Title: Mus musculus Sox4 – Transcription factor SOX-4

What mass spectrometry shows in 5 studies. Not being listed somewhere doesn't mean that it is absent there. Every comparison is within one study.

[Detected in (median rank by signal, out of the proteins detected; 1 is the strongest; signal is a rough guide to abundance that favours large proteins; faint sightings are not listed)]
- inhibitory forebrain neurons: #2000 of 3800 (1 study)
- spinal cord stem cell cultures: #5100 of 7700 (1 study)

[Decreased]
- mouse embryonic fibroblasts with wild-type eIF2α (S/S) | 200 nM halofuginone (5 h) vs untreated, in eIF2α S/S cells | 1.6-fold (n=2)
- mouse embryonic fibroblasts with non-phosphorylatable eIF2α (S51A, A/A) | 200 nM halofuginone (5 h) vs untreated, in eIF2α A/A cells | 1.6-fold (n=2)
- mouse embryonic fibroblast (MEF) cells | osmotic stress (sucrose 450 mosm/L, 24 h) vs control medium, both Bpgm knockdown | 1.7-fold (n=5)

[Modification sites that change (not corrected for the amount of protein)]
- S244 phosphorylation (Q06831): ULK1/ULK2 double knockout mouse embryonic fibroblasts | human ULK1 re-expression vs vector control, both starved in HBSS | 1.7-fold higher (n=5)